**Oryza sativa Os04g0472300 (glycerophosphodiester phosphodiesterase)**

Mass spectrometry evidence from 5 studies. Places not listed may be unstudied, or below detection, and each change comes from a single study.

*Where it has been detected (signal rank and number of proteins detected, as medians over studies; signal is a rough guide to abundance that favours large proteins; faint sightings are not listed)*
- seed | no. 930 of 6000 (1 study)
- seedling | no. 1700 of 4200 (1 study)
- shoot (Oryza sativa with Rhizoctonia solani) | no. 2100 of 4300 (1 study)
- leaf | no. 3200 of 7500 (3 studies, 2300 to 3400)
- shoot | no. 2400 of 4300 (1 study)

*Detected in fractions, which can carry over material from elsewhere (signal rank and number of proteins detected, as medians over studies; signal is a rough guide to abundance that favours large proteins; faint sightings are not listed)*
- shoot, extracellular vesicles (Oryza sativa with Rhizoctonia solani) | no. 260 of 3300 (1 study)
- shoot, extracellular vesicles | no. 290 of 3900 (1 study)

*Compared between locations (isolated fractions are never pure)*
- seed vs leaf [Oryza sativa]: 5.1× higher (n=3)